# NCU06278 (Elongation factor 2) in Neurospora crassa

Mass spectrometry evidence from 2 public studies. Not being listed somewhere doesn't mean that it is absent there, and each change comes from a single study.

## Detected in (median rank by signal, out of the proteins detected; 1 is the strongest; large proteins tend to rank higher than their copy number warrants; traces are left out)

conidia | #1000 of 3600 (1 study)
mycelium | #1300 of 3600 (1 study)
cultured cells | #1800 of 3600 (1 study)